# Mus musculus Fscn1 (Fascin) [Q61553] (entries 1 to 215 of 431)

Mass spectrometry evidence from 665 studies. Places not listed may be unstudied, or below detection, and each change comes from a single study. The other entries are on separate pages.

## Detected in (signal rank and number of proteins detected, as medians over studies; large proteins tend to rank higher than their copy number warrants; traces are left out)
* cortical neurons (Mus musculus with West Nile virus) — #49 of 4800 (1 study)
* neocortex — #55 of 5100 (1 study)
* liver endothelial cells — #59 of 4100 (1 study)
* microglia — #74 of 6000 (9 studies, middle half 51 to 170)
* cortical astrocytes — #60 of 3900 (2 studies, 54 to 67)
* somites — #88 of 7500 (1 study)
* hippocampal neurons — #93 of 7300 (2 studies, 71 to 120)
* cortical neurons — #78 of 4900 (9 studies, middle half 63 to 110)
* tail tendon — #54 of 2300 (1 study)
* CLU177 cells — #75 of 4100 (1 study)
* posterior presomitic mesoderm — #100 of 7400 (1 study)
* anterior presomitic mesoderm — #100 of 7500 (1 study)
* primary neurons — #86 of 5000 (2 studies, 70 to 100)
* inhibitory forebrain neurons — #77 of 3800 (1 study)
* liver sinusoidal endothelial cells — #100 of 6500 (1 study)
* lung fibroblasts — #110 of 7100 (1 study)
* cortico-hippocampal neurons — #84 of 3800 (1 study)
* cortical cultures (Mus musculus with Human alphaherpesvirus 1) — #89 of 4100 (1 study)
* retinal progenitor cells — #100 of 4700 (1 study)
* embryonic cerebral cortex — #120 of 6200 (2 studies, 100 to 140)
* C2C12 cells — #120 of 6100 (2 studies, 110 to 130)
* MH22a cells — #120 of 6300 (1 study)
* MPC3 cells — #79 of 2500 (1 study)
* cultured hippocampal neurons — #110 of 4400 (1 study)
* peripheral nerve — #90 of 2900 (1 study)
* podocytes — #160 of 7400 (1 study)
* pericytes — #130 of 5000 (1 study)
* calvarial osteoblasts — #130 of 4800 (1 study)
* granulosa cells — #120 of 3200 (1 study)
* neural progenitor cells — #140 of 4600 (2 studies, 84 to 200)
* Pfa1 embryonic fibroblasts — #91 of 1900 (1 study)
* embryo head — #180 of 7400 (1 study)
* E0771 cells — #170 of 6000 (1 study)
* neuroblastoma tumor — #200 of 8200 (2 studies, 180 to 230)
* sciatic nerve — #170 of 5500 (6 studies, 85 to 340)
* head — #180 of 5800 (1 study)
* tenocytes — #190 of 6200 (1 study)
* skin fibroblasts — #180 of 5400 (1 study)
* Pfa1 cells — #160 of 4100 (1 study)
* cerebral cortex — #170 of 4400 (16 studies, middle half 150 to 240)
* MEF cells — #180 of 5100 (1 study)
* embryo — #200 of 5700 (1 study)
* neural stem cells — #160 of 3600 (4 studies, 110 to 530)
* lymph node fibroblastic reticular cells — #140 of 2800 (1 study)
* ovary — #220 of 6900 (2 studies, 67 to 370)
* muscle satellite cells — #140 of 2700 (1 study)
* midbrain — #200 of 5100 (1 study)
* fibroblasts — #230 of 6400 (2 studies, 100 to 360)
* thalamus — #210 of 5200 (2 studies, 190 to 230)
* embryonic fibroblasts — #200 of 4800 (26 studies, middle half 130 to 270)
* prefrontal cortex — #220 of 5600 (4 studies, 150 to 340)
* cortex — #160 of 2500 (5 studies, 150 to 350)
* primary myoblasts — #230 of 5000 (2 studies)
* brain — #210 of 4400 (47 studies, middle half 170 to 320)
* iKras PDAC cells — #230 of 5100 (1 study)
* gastruloids — #230 of 5000 (1 study)
* mixed forebrain culture — #190 of 3300 (1 study)
* olfactory bulb — #200 of 3600 (3 studies, 80 to 580)
* ML-1 cells — #270 of 7000 (1 study)
* bEnd.3 cells — #240 of 5300 (2 studies, 180 to 300)
* medial prefrontal cortex — #160 of 2400 (1 study)
* Neuro-2a cells — #250 of 5200 (4 studies, 170 to 420)
* cardiac outflow tract — #270 of 6200 (1 study)
* forebrain excitatory neurons — #240 of 4700 (1 study)
* NSC-34 cells — #280 of 6300 (1 study)
* brainstem — #250 of 5000 (2 studies, 130 to 360)
* CT26 cells — #160 of 2100 (1 study)
* forebrain — #250 of 4700 (2 studies, 150 to 350)
* spinal cord stem cell cultures — #260 of 4900 (1 study)
* ventral tegmental area — #210 of 3200 (1 study)
* hippocampus — #240 of 4100 (48 studies, middle half 200 to 370)
* spinal cord neural stem cells — #280 of 5400 (1 study)
* spinal cord macrophages — #350 of 8400 (1 study)
* striatum — #260 of 4700 (11 studies, middle half 170 to 290)
* brain interstitial fluid — #88 of 510 (1 study)
* cultured microglia — #330 of 7000 (1 study)
* NIH-3T3 cells — #270 of 4300 (9 studies, middle half 240 to 430)
* cortical cultures — #220 of 2700 (2 studies, 120 to 310)
* corpus callosum — #300 of 5100 (2 studies, 290 to 310)
* LM3 cells — #320 of 5800 (1 study)
* CGR8 cells — #330 of 6000 (1 study)
* cardiac endothelial cells — #200 of 2100 (1 study)
* spinal cord — #250 of 3300 (6 studies, 120 to 510)
* nucleus accumbens — #190 of 1700 (4 studies, 110 to 220)
* 3T3-L1 adipocytes — #250 of 3000 (1 study)
* embryonic stem cells — #330 of 4900 (26 studies, middle half 260 to 490)
* lung tumor-derived cells — #200 of 1800 (1 study)
* neural retina — #400 of 6200 (2 studies, 390 to 400)
* motor cortex — #230 of 2100 (1 study)
* hippocampal slice culture — #220 of 1800 (1 study)
* caudate putamen — #200 of 1500 (1 study)
* hypothalamus — #330 of 3900 (9 studies, middle half 260 to 390)
* pluripotent stem cells — #450 of 7000 (1 study)
* muscle stem cells — #420 of 5900 (2 studies, 190 to 640)
* ventral mesencephalon — #220 of 1500 (1 study)
* EpH4 cells — #270 of 1800 (1 study)
* cortical GFP-negative cells — #400 of 3900 (2 studies, 360 to 450)
* medial forebrain bundle — #250 of 1500 (1 study)
* C2C12 myoblasts — #280 of 1700 (1 study)
* peritoneal macrophages — #560 of 6800 (1 study)
* C2C12 myotubes — #420 of 3700 (4 studies, 120 to 1100)
* lens — #410 of 3100 (2 studies, 370 to 450)
* retina — #420 of 3100 (15 studies, middle half 310 to 560)
* forepaw — #450 of 3500 (1 study)
* astrocytes — #630 of 6800 (2 studies, 240 to 1000)
* frontal cortex — #500 of 4200 (3 studies, 240 to 630)
* skin — #570 of 5500 (2 studies, 400 to 740)
* LLC cells — #570 of 5500 (1 study)
* cortical projection neurons — #300 of 1400 (1 study)
* back skin — #480 of 3600 (1 study)
* spermatogonia — #620 of 5900 (2 studies, 490 to 760)
* KP-1 cells — #490 of 3600 (1 study)
* GT1-7 cells — #500 of 3700 (1 study)
* adipose tissue — #720 of 6500 (1 study)
* KPK cells — #540 of 3700 (1 study)
* blood progenitor cells — #860 of 8300 (1 study)
* dorsal root ganglion — #860 of 7900 (3 studies, 300 to 1100)
* dentate gyrus granule cell layer — #600 of 3700 (1 study)
* humerus — #160 of 240 (1 study)
* cochlea — #360 of 1300 (1 study)
* gonadal adipose tissue — #820 of 6400 (1 study)
* dentate gyrus — #660 of 3800 (2 studies, 540 to 780)
* subcutaneous adipose tissue — #860 of 6200 (2 studies, 850 to 880)
* pancreatic epithelial cells — #810 of 5400 (1 study)
* glomerular endothelial cells — #720 of 4000 (1 study)
* Purkinje cells — #590 of 2600 (1 study)
* cerebellum — #690 of 3500 (12 studies, middle half 570 to 870)
* lung tumor — #830 of 5000 (2 studies, 310 to 1400)
* visceral adipose tissue — #950 of 6300 (2 studies, 870 to 1000)
* fetal liver HSPCs — #750 of 3800 (1 study)
* circle of Willis — #800 of 4000 (1 study)
* MC3T3 cells — #280 of 480 (1 study)
* peritoneal exudate cells — #900 of 4700 (1 study)
* ear dermis — #590 of 2000 (1 study)
* periodontal ligament — #300 of 500 (1 study)
* pancreatic cancer cells — #1100 of 7100 (1 study)
* back skin dermis — #590 of 1900 (1 study)
* suprachiasmatic nucleus — #530 of 1500 (1 study)
* lens fiber cells — #660 of 2300 (1 study)
* hippocampal CA pyramidal cell layer — #860 of 3800 (1 study)
* blood plasma — #610 of 1700 (2 studies, 540 to 670)
* cerebrospinal fluid — #630 of 1900 (4 studies, 330 to 920)
* mammary tumor cells — #780 of 2800 (2 studies, 32 to 1500)
* TtT/GF cells — #660 of 2000 (1 study)
* N9 microglia — #1200 of 6300 (1 study)
* kidney glomerulus — #1400 of 8800 (1 study)
* bone marrow-derived dendritic cells — #820 of 2900 (2 studies, 160 to 1500)
* subcutaneous white adipose tissue — #1200 of 6100 (3 studies, 800 to 1400)
* gonadal white adipose tissue — #510 of 1000 (1 study)
* pancreatic cancer organoids — #1200 of 5100 (1 study)
* thymus — #1500 of 7800 (3 studies, 980 to 2400)
* diaphragm — #1300 of 6100 (1 study)
* epididymal white adipose tissue — #1200 of 4800 (5 studies, 610 to 1300)
* left atrium — #1300 of 5300 (2 studies)
* glomeruli — #1800 of 9700 (1 study)
* right atrium — #1400 of 5500 (2 studies)
* hepatocellular carcinoma tumor — #630 of 1100 (1 study)
* gonadal white adipocytes — #1700 of 7600 (1 study)
* cardiomyocytes — #1200 of 3900 (2 studies, 760 to 1700)
* hippocampal graft (Homo sapiens with Mus musculus) — #1700 of 7600 (1 study)
* brown adipose tissue — #1300 of 4300 (11 studies, middle half 820 to 1700)
* blastocyst — #1300 of 4300 (4 studies, 1100 to 1500)
* paw skin — #1600 of 6900 (2 studies, 1100 to 2100)
* heart left ventricle — #1300 of 4200 (5 studies, 660 to 2000)
* skeletal muscle endothelial cells — #560 of 810 (1 study)
* sublingual gland — #1200 of 3900 (1 study)
* full-grown oocytes — #1100 of 3200 (2 studies, 840 to 1400)
* oocytes — #1100 of 2800 (6 studies, 690 to 4000)
* glomerulus — #1300 of 4200 (5 studies, 790 to 1800)
* bone marrow-derived dendritic cells (Mus musculus with Murine coronavirus) — #1000 of 2600 (1 study)
* jejunum — #1500 of 5400 (3 studies, 840 to 2200)
* spleen — #1800 of 7500 (9 studies, middle half 1500 to 2100)
* heart — #1400 of 4200 (26 studies, middle half 940 to 1700)
* CD8+ T cells — #1900 of 7700 (3 studies, 370 to 3500)
* lung — #1700 of 6300 (15 studies, middle half 1300 to 2200)
* right ventricle — #1500 of 4900 (3 studies, 1200 to 2700)
* muscle — #1300 of 3500 (1 study)
* tendon — #1200 of 3000 (2 studies, 950 to 1400)
* bone marrow — #2000 of 7600 (2 studies, 1200 to 2700)
* left ventricle — #1600 of 4800 (5 studies, 1100 to 2700)
* CD4+ T cells — #2000 of 7100 (3 studies, 1100 to 3000)
* lung adenocarcinoma cells — #1800 of 5500 (1 study)
* tibialis anterior muscle — #1200 of 2400 (2 studies, 1000 to 1300)
* colon (Mus musculus with Citrobacter rodentium) — #1700 of 4700 (1 study)
* large intestine — #2100 of 7300 (1 study)
* skeletal muscle — #1500 of 3700 (10 studies, middle half 1400 to 1800)
* peritoneal mast cells — #1700 of 4700 (1 study)
* spermatocytes — #2100 of 7000 (1 study)
* mini-oocytes — #2000 of 6000 (1 study)
* kidney — #2000 of 5800 (18 studies, middle half 1400 to 2600)
* stomach — #2300 of 7700 (3 studies, 870 to 2700)
* soleus muscle — #1800 of 4800 (5 studies, 1600 to 2500)
* brain endothelial cells — #2000 of 5500 (3 studies, 2000 to 3300)
* pancreatic ductal adenocarcinoma xenograft (Homo sapiens with Mus musculus) — #1500 of 2800 (1 study)
* submandibular gland — #1800 of 3900 (1 study)
* thoracic aorta — #2600 of 7900 (1 study)
* morula — #1900 of 4300 (2 studies, 1800 to 2000)
* colon — #2000 of 4400 (8 studies, middle half 1800 to 2400)
* synovial fluid — #1300 of 2000 (1 study)
* lymph node T cells — #2500 of 7000 (1 study)
* small cell lung cancer cells — #2300 of 5700 (1 study)
* testis — #2700 of 7800 (4 studies, 1300 to 4100)
* mesangial cells — #1900 of 3500 (1 study)
* heart infarct border zone — #1700 of 2900 (1 study)
* intestine — #2800 of 7600 (3 studies, 1700 to 2900)
* pancreas — #2800 of 7400 (2 studies, 2200 to 3500)
* rectus femoris muscle — #1700 of 2700 (1 study)
* lung neutrophils — #2100 of 3800 (1 study)
* cecum — #2200 of 4200 (1 study)
* Hoxb8-FL cells — #1800 of 2600 (1 study)
* Th2 cells — #3100 of 7200 (1 study)
* B cells — #2100 of 3400 (1 study)
* pancreatic islets — #3000 of 7000 (4 studies, 1700 to 4900)
* proximal colon — #2800 of 5900 (1 study)
* distal colon — #2900 of 6000 (1 study)